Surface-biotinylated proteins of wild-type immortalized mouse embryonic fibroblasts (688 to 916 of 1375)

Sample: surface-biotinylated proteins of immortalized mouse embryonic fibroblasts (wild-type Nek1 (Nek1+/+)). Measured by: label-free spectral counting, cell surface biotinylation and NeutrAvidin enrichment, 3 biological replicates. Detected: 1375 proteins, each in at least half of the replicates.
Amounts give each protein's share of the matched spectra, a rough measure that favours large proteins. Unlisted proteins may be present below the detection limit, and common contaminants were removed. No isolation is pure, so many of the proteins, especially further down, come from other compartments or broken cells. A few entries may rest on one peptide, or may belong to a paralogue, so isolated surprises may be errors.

| rank | gene | protein id | description | amount (%) | usual location |
| --- | --- | --- | --- | --- | --- |
| 688 | Prrc2c | Q3TLH4 | Protein PRRC2C | 0.02 | cytoplasm and stress granule |
| 689 | Lasp1 | Q61792 | LIM and SH3 domain protein 1 | 0.02 | cytoplasm and cell cortex |
| 690 | Fubp1 | Q91WJ8 | Far upstream element-binding protein 1 | 0.02 | nucleus |
| 691 | Pspc1 | Q8R326 | Paraspeckle component 1 | 0.02 | nucleus and nucleolus |
| 692 | Actr1a | P61164 | Alpha-centractin | 0.02 | cytoplasm and cytoskeleton |
| 693 | Ociad1 | Q9CRD0 | OCIA domain-containing protein 1 | 0.02 | endosome |
| 694 | Txndc5 | Q91W90 | Thioredoxin domain-containing protein 5 | 0.02 | endoplasmic reticulum |
| 695 | Rcc2 | Q8BK67 | Protein RCC2 | 0.02 | nucleus and nucleolus |
| 696 | Wdr1 | O88342 | WD repeat-containing protein 1 | 0.02 | cytoplasm and cytoskeleton |
| 697 | Cd47 | Q61735 | Leukocyte surface antigen CD47 | 0.02 | cell membrane |
| 698 | Dnajb11 | Q99KV1 | DnaJ homolog subfamily B member 11 | 0.02 | endoplasmic reticulum |
| 699 | Cbx3 | P23198 | Chromobox protein homolog 3 | 0.02 | nucleus |
| 700 | Hnrnpa3 | Q8BG05 | Heterogeneous nuclear ribonucleoprotein A3 | 0.02 | nucleus |
| 701 | Dpysl2 | O08553 | Dihydropyrimidinase-related protein 2 | 0.02 | cytoplasm and cytosol |
| 702 | Shmt1 | P50431 | Serine hydroxymethyltransferase, cytosolic | 0.02 | cytoplasm |
| 703 | Pcbp2 | Q61990 | Poly(rC)-binding protein 2 | 0.02 | nucleus and cytoplasm |
| 704 | Camk2a | P11798 | Calcium/calmodulin-dependent protein kinase type II subunit alpha | 0.02 | cytoplasm and synapse |
| 705 | Cip2a | Q8BWY9 | Protein CIP2A | 0.02 | cytoplasm and chromosome |
| 706 | Prpf19 | Q99KP6 | Pre-mRNA-processing factor 19 | 0.02 | nucleus and nucleoplasm |
| 707 | Acot7 | Q91V12 | Cytosolic acyl coenzyme A thioester hydrolase | 0.02 | cytoplasm and cytosol |
| 708 | Asph | Q8BSY0 | Aspartyl/asparaginyl beta-hydroxylase | 0.02 | endoplasmic reticulum and sarcoplasmic reticulum membrane |
| 709 | Pacsin2 | Q9WVE8 | Protein kinase C and casein kinase substrate in neurons protein 2 | 0.02 | cytoplasm and cytoskeleton |
| 710 | Tgm2 | P21981 | Protein-glutamine gamma-glutamyltransferase 2 | 0.02 | cytoplasm and cytosol |
| 711 | Hcfc1 | Q61191 | Host cell factor 1 | 0.02 | nucleus and cytoplasm |
| 712 | Iqgap3 | F8VQ29 | IQ motif-containing GTPase-activating protein 3 | 0.019 |  |
| 713 | Cnpy2 | Q9QXT0 | Protein canopy homolog 2 | 0.019 | endoplasmic reticulum |
| 714 | Chd4 | Q6PDQ2 | Chromodomain-helicase-DNA-binding protein 4 | 0.019 | nucleus and cytoplasm |
| 715 | Niban1 | Q3UW53 | Protein Niban 1 | 0.019 | cytoplasm and membrane |
| 716 | Srsf3 | P84104 | Serine/arginine-rich splicing factor 3 | 0.019 | nucleus and cytoplasm |
| 717 | Mki67 | E9PVX6 | Proliferation marker protein Ki-67 | 0.019 | chromosome and nucleus |
| 718 | Acsl1 | P41216 | Long-chain-fatty-acid--CoA ligase 1 | 0.019 | mitochondrion and peroxisome |
| 719 | Qars1 | Q8BML9 | Glutamine--tRNA ligase | 0.019 | cytoplasm and cytosol |
| 720 | Ube2n | P61089 | Ubiquitin-conjugating enzyme E2 N | 0.019 | nucleus and cytoplasm |
| 721 | Fmnl3 | Q6ZPF4 | Formin-like protein 3 | 0.019 | cytoplasm and cell membrane |
| 722 | Aldh3a2 | P47740 | Aldehyde dehydrogenase family 3 member A2 | 0.019 | membrane and microsome membrane |
| 723 | Pebp1 | P70296 | Phosphatidylethanolamine-binding protein 1 | 0.019 | cytoplasm |
| 724 | Eif5b | Q05D44 | Eukaryotic translation initiation factor 5B | 0.019 | cytoplasm |
| 725 | Cmtr1 | Q9DBC3 | Cap-specific mRNA (nucleoside-2'-O-)-methyltransferase 1 | 0.018 | nucleus |
| 726 | Eif4g2 | Q62448 | Eukaryotic translation initiation factor 4 gamma 2 | 0.018 |  |
| 727 | Get3 | O54984 | ATPase GET3 | 0.018 | cytoplasm and endoplasmic reticulum |
| 728 | Psme3 | P61290 | Proteasome activator complex subunit 3 | 0.018 | nucleus and cytoplasm |
| 729 | Myo10 | F8VQB6 | Unconventional myosin-X | 0.018 | cytoplasm and cytosol |
| 730 | Nup98 | Q6PFD9 | Nuclear pore complex protein Nup98-Nup96 | 0.018 | nucleus and nuclear pore complex |
| 731 | Cul3 | Q9JLV5 | Cullin-3 | 0.018 | nucleus and Golgi |
| 732 | Xrn2 | Q9DBR1 | 5'-3' exoribonuclease 2 | 0.018 | nucleus and nucleolus |
| 733 | Smc4 | Q8CG47 | Structural maintenance of chromosomes protein 4 | 0.018 | nucleus and cytoplasm |
| 734 | Crmp1 | P97427 | Dihydropyrimidinase-related protein 1 | 0.018 | cytoplasm and cytoskeleton |
| 735 | Sipa1l1 | Q8C0T5 | Signal-induced proliferation-associated 1-like protein 1 | 0.018 | cytoplasm and cytoskeleton |
| 736 | Col5a1 | O88207 | Collagen alpha-1(V) chain | 0.018 | secreted and extracellular space |
| 737 | Ktn1 | Q61595 | Kinectin | 0.018 | endoplasmic reticulum |
| 738 | Xpo5 | Q924C1 | Exportin-5 | 0.018 | nucleus and cytoplasm |
| 739 | Alcam | Q61490 | CD166 antigen | 0.018 | cell membrane and cell projection |
| 740 | Dynlt1 | P51807 | Dynein light chain Tctex-type 1 | 0.018 | Golgi and cytoplasm |
| 741 | Ptk2 | P34152 | Focal adhesion kinase 1 | 0.018 | cell junction and focal adhesion |
| 742 | Igf2bp3 | Q9CPN8 | Insulin-like growth factor 2 mRNA-binding protein 3 | 0.018 | nucleus and cytoplasm |
| 743 | Agpat1 | O35083 | 1-acyl-sn-glycerol-3-phosphate acyltransferase alpha | 0.018 | endoplasmic reticulum |
| 744 | Pura | P42669 | Transcriptional activator protein Pur-alpha | 0.018 | nucleus |
| 745 | Rpl19 | P84099 | Large ribosomal subunit protein eL19 | 0.018 | cytoplasm |
| 746 | Prrc2a | Q7TSC1 | Protein PRRC2A | 0.018 | cytoplasm and nucleus |
| 747 | Sec63 | Q8VHE0 | Translocation protein SEC63 homolog | 0.018 | endoplasmic reticulum |
| 748 | Pafah1b1 | P63005 | Platelet-activating factor acetylhydrolase IB subunit beta | 0.018 | cytoplasm and cytoskeleton |
| 749 | Nxf1 | Q99JX7 | Nuclear RNA export factor 1 | 0.018 | nucleus and nucleoplasm |
| 750 | Atp6v1e1 | P50518 | V-type proton ATPase subunit E 1 | 0.018 | apical cell membrane and cytoplasmic vesicle |
| 751 | Samm50 | Q8BGH2 | Sorting and assembly machinery component 50 homolog | 0.018 | mitochondrion and cytoplasm |
| 752 | Bicd2 | Q921C5 | Protein bicaudal D homolog 2 | 0.018 | Golgi and cytoplasm |
| 753 | Lrrc47 | Q505F5 | Leucine-rich repeat-containing protein 47 | 0.018 |  |
| 754 | Sun2 | Q8BJS4 | SUN domain-containing protein 2 | 0.018 | nucleus and endosome membrane |
| 755 | Farsb | Q9WUA2 | Phenylalanine--tRNA ligase beta subunit | 0.018 | cytoplasm |
| 756 | Cox5a | P12787 | Cytochrome c oxidase subunit 5A, mitochondrial | 0.018 | mitochondrion |
| 757 | Tns3 | Q5SSZ5 | Tensin-3 | 0.018 | cell junction and focal adhesion |
| 758 | Ptprk | P35822 | Receptor-type tyrosine-protein phosphatase kappa | 0.018 | membrane |
| 759 | Pdlim7 | Q3TJD7 | PDZ and LIM domain protein 7 | 0.018 | cytoplasm and cytoskeleton |
| 760 | Cav1 | P49817 | Caveolin-1 | 0.018 | Golgi and cell membrane |
| 761 | Ddx6 | P54823 | Probable ATP-dependent RNA helicase DDX6 | 0.018 | cytoplasm and p-body |
| 762 | Ranbp3 | Q9CT10 | Ran-binding protein 3 | 0.018 | cytoplasm and nucleus |
| 763 | Suclg1 | Q9WUM5 | Succinate--CoA ligase [ADP/GDP-forming] subunit alpha, mitochondrial | 0.018 | mitochondrion |
| 764 | Rfc2 | Q9WUK4 | Replication factor C subunit 2 | 0.018 | nucleus |
| 765 | Ppp1ca | P62137 | Serine/threonine-protein phosphatase PP1-alpha catalytic subunit | 0.018 | cytoplasm and nucleus |
| 766 | Srpra | Q9DBG7 | Signal recognition particle receptor subunit alpha | 0.018 | endoplasmic reticulum |
| 767 | Kif4 | P33174 | Chromosome-associated kinesin KIF4 | 0.018 | nucleus and chromosome |
| 768 | Ilf3 | Q9Z1X4 | Interleukin enhancer-binding factor 3 | 0.018 | nucleus and nucleolus |
| 769 | Dut | Q9CQ43 | Deoxyuridine 5'-triphosphate nucleotidohydrolase | 0.018 | nucleus |
| 770 | Rab10 | P61027 | Ras-related protein Rab-10 | 0.017 | cytoplasmic vesicle membrane and Golgi |
| 771 | Hspg2 | Q05793 | Basement membrane-specific heparan sulfate proteoglycan core protein | 0.017 | secreted and extracellular space |
| 772 | Atp5pd | Q9DCX2 | ATP synthase peripheral stalk subunit d, mitochondrial | 0.017 | mitochondrion |
| 773 | Idh3g | P70404 | Isocitrate dehydrogenase [NAD] subunit gamma 1, mitochondrial | 0.017 | mitochondrion |
| 774 | Rps11 | P62281 | Small ribosomal subunit protein uS17 | 0.017 | cytoplasm and nucleus |
| 775 | Dld | O08749 | Dihydrolipoyl dehydrogenase, mitochondrial | 0.017 | mitochondrion and nucleus |
| 776 | Btf3 | Q64152 | Transcription factor BTF3 | 0.017 | cytoplasm and nucleus |
| 777 | Kif22 | Q3V300 | Kinesin-like protein KIF22 | 0.017 | nucleus and cytoplasm |
| 778 | Csnk2a2 | O54833 | Casein kinase II subunit alpha' | 0.017 | nucleus and cytoplasm |
| 779 | Hat1 | Q8BY71 | Histone acetyltransferase type B catalytic subunit | 0.017 | nucleus and mitochondrion |
| 780 | Chp1 | P61022 | Calcineurin B homologous protein 1 | 0.017 | nucleus and cytoplasm |
| 781 | Anxa6 | P14824 | Annexin A6 | 0.017 | cytoplasm and melanosome |
| 782 | Atp2b1 | G5E829 | Plasma membrane calcium-transporting ATPase 1 | 0.017 | cell membrane and basolateral cell membrane |
| 783 | Ola1 | Q9CZ30 | Obg-like ATPase 1 | 0.017 | cytoplasm and nucleus |
| 784 | Samhd1 | Q60710 | Deoxynucleoside triphosphate triphosphohydrolase SAMHD1 | 0.017 | nucleus and chromosome |
| 785 | Supt5h | O55201 | Transcription elongation factor SPT5 | 0.016 | nucleus |
| 786 | Rsu1 | Q01730 | Ras suppressor protein 1 | 0.016 |  |
| 787 | Idh3a | Q9D6R2 | Isocitrate dehydrogenase [NAD] subunit alpha, mitochondrial | 0.016 | mitochondrion |
| 788 | Cpox | P36552 | Oxygen-dependent coproporphyrinogen-III oxidase, mitochondrial | 0.016 | mitochondrion |
| 789 | Kars1 | Q99MN1 | Lysine--tRNA ligase | 0.016 | cytoplasm and cytosol |
| 790 | Eif5a | P63242 | Eukaryotic translation initiation factor 5A-1 | 0.016 | cytoplasm and nucleus |
| 791 | Agps | Q8C0I1 | Alkyldihydroxyacetonephosphate synthase, peroxisomal | 0.016 | peroxisome |
| 792 | Sbf1 | Q6ZPE2 | Myotubularin-related protein 5 | 0.016 | cytoplasm and perinuclear region |
| 793 | Prpf40a | Q9R1C7 | Pre-mRNA-processing factor 40 homolog A | 0.016 | nucleus |
| 794 | Clic1 | Q9Z1Q5 | Chloride intracellular channel protein 1 | 0.016 | nucleus and cytoplasm |
| 795 | Fkbp2 | P45878 | Peptidyl-prolyl cis-trans isomerase FKBP2 | 0.016 | endoplasmic reticulum |
| 796 | Plod2 | Q9R0B9 | Procollagen-lysine,2-oxoglutarate 5-dioxygenase 2 | 0.016 | rough endoplasmic reticulum membrane |
| 797 | Stub1 | Q9WUD1 | E3 ubiquitin-protein ligase CHIP | 0.016 | cytoplasm and nucleus |
| 798 | Poglut2 | Q9JHP7 | Protein O-glucosyltransferase 2 | 0.016 | endoplasmic reticulum |
| 799 | Atp13a1 | Q9EPE9 | Endoplasmic reticulum transmembrane helix translocase | 0.016 | endoplasmic reticulum |
| 800 | Hbs1l | Q69ZS7 | HBS1-like protein | 0.016 | cytoplasm |
| 801 | Ddx39a | Q8VDW0 | ATP-dependent RNA helicase DDX39A | 0.016 | nucleus and cytoplasm |
| 802 | Fgfr1 | P16092 | Fibroblast growth factor receptor 1 | 0.016 | cell membrane and nucleus |
| 803 | Tubb4a | Q9D6F9 | Tubulin beta-4A chain | 0.016 | cytoplasm and cytoskeleton |
| 804 | Rfc5 | Q9D0F6 | Replication factor C subunit 5 | 0.016 | nucleus |
| 805 | Rab14 | Q91V41 | Ras-related protein Rab-14 | 0.016 | recycling endosome and early endosome membrane |
| 806 | Pkn2 | Q8BWW9 | Serine/threonine-protein kinase N2 | 0.016 | cytoplasm and nucleus |
| 807 | Myo1a | O88329 | Unconventional myosin-Ia | 0.016 |  |
| 808 | Tcof1 | O08784 | Treacle protein | 0.016 | nucleus and nucleolus |
| 809 | Nup54 | Q8BTS4 | Nuclear pore complex protein Nup54 | 0.016 | nucleus and nuclear pore complex |
| 810 | Dnajb1 | Q9QYJ3 | DnaJ homolog subfamily B member 1 | 0.016 | cytoplasm and nucleus |
| 811 | Cpsf6 | Q6NVF9 | Cleavage and polyadenylation specificity factor subunit 6 | 0.016 | nucleus and nucleoplasm |
| 812 | Prpsap1 | Q9D0M1 | Phosphoribosyl pyrophosphate synthase-associated protein 1 | 0.016 |  |
| 813 | Dync1li1 | Q8R1Q8 | Cytoplasmic dynein 1 light intermediate chain 1 | 0.016 | cytoplasm and chromosome |
| 814 | Pcm1 | Q9R0L6 | Pericentriolar material 1 protein | 0.016 | cytoplasm and cytoskeleton |
| 815 | Smad3 | Q8BUN5 | Mothers against decapentaplegic homolog 3 | 0.016 | cytoplasm and nucleus |
| 816 | Rap1a | P62835 | Ras-related protein Rap-1A | 0.016 | cell membrane and cell junction |
| 817 | Smtn | Q921U8 | Smoothelin | 0.016 | cytoplasm and cytoskeleton |
| 818 | Cops8 | Q8VBV7 | COP9 signalosome complex subunit 8 | 0.016 | cytoplasm and nucleus |
| 819 | Tbc1d15 | Q9CXF4 | TBC1 domain family member 15 | 0.016 | cytoplasm |
| 820 | Msto1 | Q2YDW2 | Protein misato homolog 1 | 0.016 | mitochondrion and cytoplasm |
| 821 | Nfkb2 | Q9WTK5 | Nuclear factor NF-kappa-B p100 subunit | 0.016 | nucleus and cytoplasm |
| 822 | FAM120A | Q6A0A9 | Constitutive coactivator of PPAR-gamma-like protein 1 | 0.016 | cytoplasm and cell membrane |
| 823 | Nedd1 | P33215 | Protein NEDD1 | 0.016 | cytoplasm and cytoskeleton |
| 824 | Ahsa1 | Q8BK64 | Activator of 90 kDa heat shock protein ATPase homolog 1 | 0.016 | cytoplasm and cytosol |
| 825 | Acad9 | Q8JZN5 | Complex I assembly factor ACAD9, mitochondrial | 0.016 | mitochondrion |
| 826 | Eif4b | Q8BGD9 | Eukaryotic translation initiation factor 4B | 0.016 |  |
| 827 | Septin5 | Q9Z2Q6 | Septin-5 | 0.016 | cytoplasm and cytoskeleton |
| 828 | Micu2 | Q8CD10 | Calcium uptake protein 2, mitochondrial | 0.016 | mitochondrion |
| 829 | Nup153 | Q8BRF6 | Putative uncharacterized protein | 0.016 |  |
| 830 | Fau | P62862 | Ubiquitin-like FUBI-ribosomal protein eS30 fusion protein | 0.016 | nucleus and cytoplasm |
| 831 | Dek | Q7TNV0 | Protein DEK | 0.016 | nucleus |
| 832 | Rfc4 | Q99J62 | Replication factor C subunit 4 | 0.016 | nucleus |
| 833 | Nup43 | P59235 | Nucleoporin Nup43 | 0.016 | chromosome and centromere |
| 834 | Pdzd8 | B9EJ80 | PDZ domain-containing protein 8 | 0.016 | endoplasmic reticulum |
| 835 | Alyref | O08583 | THO complex subunit 4 | 0.016 | nucleus and cytoplasm |
| 836 | Ipo4 | Q8VI75 | Importin-4 | 0.016 | cytoplasm and nucleus |
| 837 | Nfya | P23708 | Nuclear transcription factor Y subunit alpha | 0.016 | nucleus |
| 838 | Pop1 | Q8K205 | Processing of 1, ribonuclease P/MRP family, (S. cerevisiae) | 0.016 |  |
| 839 | Nap1l4 | Q78ZA7 | Nucleosome assembly protein 1-like 4 | 0.016 | nucleus and cytoplasm |
| 840 | Pls3 | Q99K51 | Plastin-3 | 0.016 | cytoplasm |
| 841 | Impa1 | O55023 | Inositol monophosphatase 1 | 0.016 | cytoplasm |
| 842 | Hacd3 | Q8K2C9 | Very-long-chain (3R)-3-hydroxyacyl-CoA dehydratase 3 | 0.016 | endoplasmic reticulum |
| 843 | Ap2m1 | P84091 | AP-2 complex subunit mu | 0.015 | cell membrane and membrane |
| 844 | Itsn2 | Q9Z0R6 | Intersectin-2 | 0.015 | cytoplasm |
| 845 | Psmc4 | P54775 | 26S proteasome regulatory subunit 6B | 0.015 | cytoplasm and nucleus |
| 846 | Prim2 | P33610 | DNA primase large subunit | 0.015 |  |
| 847 | Tacc3 | Q9JJ11 | Transforming acidic coiled-coil-containing protein 3 | 0.015 | cytoplasm and cytoskeleton |
| 848 | Psma7 | Q9Z2U0 | Proteasome subunit alpha type-7 | 0.015 | cytoplasm and nucleus |
| 849 | Tbrg4 | Q91YM4 | FAST kinase domain-containing protein 4 | 0.015 | mitochondrion |
| 850 | Bud31 | Q6PGH1 | Protein BUD31 homolog | 0.014 | nucleus |
| 851 | Dync1i2 | O88487 | Cytoplasmic dynein 1 intermediate chain 2 | 0.014 | cytoplasm and cytoskeleton |
| 852 | Pfkm | P47857 | ATP-dependent 6-phosphofructokinase, muscle type | 0.014 | cytoplasm and cell projection |
| 853 | Sympk | Q80X82 | Symplekin | 0.014 | cytoplasm and cytoskeleton |
| 854 | Ncbp1 | Q3UYV9 | Nuclear cap-binding protein subunit 1 | 0.014 | nucleus and cytoplasm |
| 855 | Sec23b | Q9D662 | Protein transport protein Sec23B | 0.014 | cytoplasmic vesicle and copii-coated vesicle membrane |
| 856 | Pdcl3 | Q8BVF2 | Phosducin-like protein 3 | 0.014 | cytoplasm and perinuclear region |
| 857 | Sfxn1 | Q99JR1 | Sideroflexin-1 | 0.014 | mitochondrion |
| 858 | Ide | Q9JHR7 | Insulin-degrading enzyme | 0.014 | cytoplasm and cytosol |
| 859 | Cpne1 | Q8C166 | Copine-1 | 0.014 | nucleus and cytoplasm |
| 860 | Fdps | Q920E5 | Farnesyl pyrophosphate synthase | 0.014 | cytoplasm |
| 861 | Ndufa9 | Q9DC69 | NADH dehydrogenase [ubiquinone] 1 alpha subcomplex subunit 9, mitochondrial | 0.014 | mitochondrion |
| 862 | Crot | Q9DC50 | Peroxisomal carnitine O-octanoyltransferase | 0.014 | peroxisome |
| 863 | Fech | P22315 | Ferrochelatase, mitochondrial | 0.014 | mitochondrion |
| 864 | Sfn | O70456 | 14-3-3 protein sigma | 0.014 | cytoplasm and nucleus |
| 865 | Cbx1 | P83917 | Chromobox protein homolog 1 | 0.014 | nucleus |
| 866 | Yars2 | Q8BYL4 | Tyrosine--tRNA ligase, mitochondrial | 0.014 | mitochondrion |
| 867 | Mecr | Q9DCS3 | Enoyl-[acyl-carrier-protein] reductase, mitochondrial | 0.014 | mitochondrion |
| 868 | Uqcrc2 | Q9DB77 | Cytochrome b-c1 complex subunit 2, mitochondrial | 0.014 | mitochondrion |
| 869 | Lpcat4 | Q6NVG1 | Lysophospholipid acyltransferase LPCAT4 | 0.014 | endoplasmic reticulum |
| 870 | Skic8 | Q9ERF3 | Superkiller complex protein 8 | 0.014 | nucleus and cytoplasm |
| 871 | Usp8 | Q80U87 | Ubiquitin carboxyl-terminal hydrolase 8 | 0.014 | cytoplasm and nucleus |
| 872 | Wdr12 | Q9JJA4 | Ribosome biogenesis protein WDR12 | 0.014 | nucleus and nucleolus |
| 873 | Lonp1 | Q8CGK3 | Lon protease homolog, mitochondrial | 0.014 | mitochondrion |
| 874 | Hnrnph2 | P70333 | Heterogeneous nuclear ribonucleoprotein H2 | 0.014 | nucleus and nucleoplasm |
| 875 | H2az1 | P0C0S6 | Histone H2A.Z | 0.014 | nucleus and chromosome |
| 876 | Rbm12 | Q8R4X3 | RNA-binding protein 12 | 0.014 | nucleus |
| 877 | Erbin | Q80TH2 | Erbin | 0.014 | cell junction and hemidesmosome |
| 878 | Cobll1 | Q3UMF0 | Cordon-bleu protein-like 1 | 0.014 |  |
| 879 | Pdcd11 | Q6NS46 | Protein RRP5 homolog | 0.014 | nucleus and nucleolus |
| 880 | Farsa | Q8C0C7 | Phenylalanine--tRNA ligase alpha subunit | 0.014 | cytoplasm |
| 881 | Capg | P24452 | Macrophage-capping protein | 0.014 | nucleus and cytoplasm |
| 882 | Birc6 | O88738 | Dual E2 ubiquitin-conjugating enzyme/E3 ubiquitin-protein ligase BIRC6 | 0.014 | Golgi and endosome |
| 883 | Dnajc7 | Q9QYI3 | DnaJ homolog subfamily C member 7 | 0.014 | cytoplasm and nucleus |
| 884 | Ubxn4 | Q8VCH8 | UBX domain-containing protein 4 | 0.014 | endoplasmic reticulum and nucleus |
| 885 | Srsf11 | E9Q6E5 | Serine/arginine-rich-splicing factor 11 | 0.014 |  |
| 886 | Got1 | P05201 | Aspartate aminotransferase, cytoplasmic | 0.014 | cytoplasm |
| 887 | Acbd3 | Q8BMP6 | Golgi resident protein GCP60 | 0.014 | Golgi and mitochondrion |
| 888 | Rdx | P26043 | Radixin | 0.014 | cell membrane and cytoplasm |
| 889 | Ogt | Q8CGY8 | UDP-N-acetylglucosamine--peptide N-acetylglucosaminyltransferase 110 kDa subunit | 0.014 | cytoplasm and nucleus |
| 890 | Ogdh | Q60597 | 2-oxoglutarate dehydrogenase complex component E1 | 0.014 | mitochondrion and nucleus |
| 891 | Prmt5 | Q8CIG8 | Protein arginine N-methyltransferase 5 | 0.014 | cytoplasm and nucleus |
| 892 | Pfkp | Q9WUA3 | ATP-dependent 6-phosphofructokinase, platelet type | 0.014 | cytoplasm |
| 893 | Lss | Q8BLN5 | Lanosterol synthase | 0.014 | endoplasmic reticulum |
| 894 | Ppp2ca | P63330 | Serine/threonine-protein phosphatase 2A catalytic subunit alpha isoform | 0.014 | cytoplasm and nucleus |
| 895 | Stk24 | Q99KH8 | Serine/threonine-protein kinase 24 | 0.014 | cytoplasm and nucleus |
| 896 | Thbs1 | P35441 | Thrombospondin-1 | 0.014 | secreted and cell surface |
| 897 | Nubp2 | Q9R061 | Cytosolic Fe-S cluster assembly factor NUBP2 | 0.014 | nucleus and cytoplasm |
| 898 | Capns1 | O88456 | Calpain small subunit 1 | 0.014 | cytoplasm and cell membrane |
| 899 | Prkar2a | P12367 | cAMP-dependent protein kinase type II-alpha regulatory subunit | 0.014 | cytoplasm and cell membrane |
| 900 | Rcc1 | Q8VE37 | Regulator of chromosome condensation | 0.014 | nucleus and chromosome |
| 901 | Trap1 | Q9CQN1 | Heat shock protein 75 kDa, mitochondrial | 0.014 | mitochondrion |
| 902 | Polr1c | P52432 | DNA-directed RNA polymerases I and III subunit RPAC1 | 0.014 | nucleus and cytoplasm |
| 903 | Arf4 | P61750 | ADP-ribosylation factor 4 | 0.014 | Golgi and membrane |
| 904 | Manf | Q9CXI5 | Mesencephalic astrocyte-derived neurotrophic factor | 0.014 | secreted and endoplasmic reticulum |
| 905 | Ndc1 | Q8VCB1 | Nucleoporin NDC1 | 0.014 | nucleus and nuclear pore complex |
| 906 | Arfgap2 | Q99K28 | ADP-ribosylation factor GTPase-activating protein 2 | 0.014 | cytoplasm and Golgi |
| 907 | Scfd1 | Q8BRF7 | Sec1 family domain-containing protein 1 | 0.014 | cytoplasm and endoplasmic reticulum |
| 908 | Nsdhl | Q9R1J0 | Sterol-4-alpha-carboxylate 3-dehydrogenase, decarboxylating | 0.014 | endoplasmic reticulum and lipid droplet |
| 909 | Slc1a5 | P51912 | Neutral amino acid transporter B(0) | 0.014 | cell membrane and melanosome |
| 910 | Ndufa13 | Q9ERS2 | NADH dehydrogenase [ubiquinone] 1 alpha subcomplex subunit 13 | 0.014 | mitochondrion and nucleus |
| 911 | Svil | Q8K4L3 | Supervillin | 0.014 | cell membrane and cytoplasm |
| 912 | Dlst | Q9D2G2 | Dihydrolipoyllysine-residue succinyltransferase component of 2-oxoglutarate dehydrogenase complex, mitochondrial | 0.014 | mitochondrion and nucleus |
| 913 | Fip1l1 | Q9D824 | Pre-mRNA 3'-end-processing factor FIP1 | 0.014 | nucleus |
| 914 | Mrpl39 | Q9JKF7 | Large ribosomal subunit protein mL39 | 0.014 | mitochondrion |
| 915 | Notch2 | O35516 | Neurogenic locus notch homolog protein 2 | 0.014 | cell membrane and nucleus |
| 916 | Srsf2 | Q62093 | Serine/arginine-rich splicing factor 2 | 0.014 | nucleus and nucleoplasm |